== Rattus norvegicus BCAS3 microtubule associated cell migration factor (Bcas3) ==

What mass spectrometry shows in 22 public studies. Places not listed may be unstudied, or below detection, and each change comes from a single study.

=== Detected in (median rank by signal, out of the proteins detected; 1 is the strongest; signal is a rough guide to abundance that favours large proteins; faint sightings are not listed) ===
• NR8383 cells; no. 880 of 6000 (1 study)
• cerebellum molecular layer; no. 1300 of 5100 (1 study)
• cerebellar white matter; no. 1600 of 4900 (1 study)
• spinal cord; no. 2200 of 6700 (2 studies, 2000 to 2300)
• neurointermediate lobe of pituitary; no. 2500 of 7400 (2 studies, 1800 to 3200)
• hippocampus; no. 2200 of 5200 (4 studies, 1700 to 3000)
• INS-1E cells; no. 3200 of 10000 (1 study)
• frontal cortex; no. 2500 of 5800 (2 studies)
• PC12 cells; no. 2200 of 3900 (1 study)
• trigeminal ganglion; no. 2700 of 4800 (1 study)
• glomerulus; no. 3200 of 6200 (1 study)
• brain; no. 2700 of 3900 (1 study)
• heart; no. 3500 of 6500 (2 studies, 3000 to 4100)
• lung; no. 3900 of 7600 (2 studies, 2900 to 5000)
• right atrium; no. 3500 of 5700 (1 study)
• kidney; no. 3400 of 5100 (1 study)
• testis; no. 3700 of 5600 (1 study)
• left atrium; no. 3800 of 5600 (1 study)

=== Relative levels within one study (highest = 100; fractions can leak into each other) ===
• fractions of INS-1E cells: cytoplasm 100, whole 59, membranes 41, nucleus 18

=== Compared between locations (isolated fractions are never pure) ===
• membrane fraction vs total lysate, in Rattus norvegicus INS-1E cells: 1.7x lower (n=3)
• nucleus vs total lysate, in Rattus norvegicus INS-1E cells: 3.4x lower (n=3)